== TG 16:0_18:1_22:4 ==

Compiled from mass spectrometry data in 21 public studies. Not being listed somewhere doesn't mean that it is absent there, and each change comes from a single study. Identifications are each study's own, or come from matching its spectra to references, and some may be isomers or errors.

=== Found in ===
basal ganglia (Mus musculus) [2 studies]
cerebellum (Mus musculus) [2 studies]
cerebral cortex (Mus musculus) [2 studies]
hippocampus (Mus musculus) [2 studies]
hypothalamus (Mus musculus) [2 studies]
medulla (Mus musculus) [2 studies]
midbrain (Mus musculus) [2 studies]
olfactory bulb (Mus musculus) [2 studies]
pons (Mus musculus) [2 studies]
thalamus (Mus musculus) [2 studies]
dedifferentiated liposarcoma cells (Homo sapiens) [1 study]
superior frontal grey matter (Homo sapiens) [1 study]
superior frontal white matter (Homo sapiens) [1 study]
superior parietal grey matter (Homo sapiens) [1 study]
superior parietal white matter (Homo sapiens) [1 study]
A375 cells (Homo sapiens) [1 study]
HCT116 spheroids (Homo sapiens) [1 study]
HT-29 spheroids (Homo sapiens) [1 study]
U2OS cells (Homo sapiens) [1 study]
Hep3B cells (Homo sapiens) [1 study]
adipocyte spheroids (Homo sapiens) [1 study]
kidney (Mus musculus) [1 study]
testis (Mus musculus) [1 study]
retina (Mus musculus) [1 study]
ear skin (Mus musculus) [1 study]
blood plasma (Mus musculus) [1 study]
CD8+ T cells (Mus musculus) [1 study]
bone marrow-derived macrophages (Mus musculus) [1 study]
liver (Mus musculus) [1 study]
brain (Mus musculus) [1 study]
blood serum (Rattus norvegicus) [1 study]
blood plasma (Rattus norvegicus) [1 study]
hippocampus (Rattus norvegicus) [1 study]
gastrocnemius muscle (Rattus norvegicus) [1 study]
heart (Rattus norvegicus) [1 study]
kidney (Rattus norvegicus) [1 study]
lung (Rattus norvegicus) [1 study]
liver (Rattus norvegicus) [1 study]

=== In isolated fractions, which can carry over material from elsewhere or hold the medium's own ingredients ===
skeletal muscle, mitochondria (Mus musculus) [1 study]
blood plasma, lipoprotein fractions (Mus musculus) [1 study]

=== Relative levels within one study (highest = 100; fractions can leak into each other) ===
Mus musculus: hypothalamus 100, olfactory bulb 88, basal ganglia 82, hippocampus 77, down to thalamus 44

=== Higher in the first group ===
LPS plus IFNγ vs untreated [bone marrow-derived macrophages from mice]: 3.8x (n=4)
mFOLFIRINOX for 24 h vs vehicle [human MiaPaCa-2 pancreatic cancer cells]: 3.8x (n=3)
dimerizer (8 h) vs untreated [human U2OS osteosarcoma cells expressing Dmr-PERK]: 2.1x (n=3)
dimerizer (24 h) vs untreated [human U2OS osteosarcoma cells expressing Dmr-PERK]: 4.6x (n=3)

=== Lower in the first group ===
Spade vs wild type at 10 weeks [ear skin of mice at 10 weeks of age]: 4.9x (n=3)
8 weeks of endurance training vs sedentary control [heart of adult male F344 rats]: 1.6x (n=5)

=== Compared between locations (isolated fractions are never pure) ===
hippocampus vs cerebral cortex [brain regions of 92-week-old wild-type C57BL/6N mice]: 1.7x higher (n=16)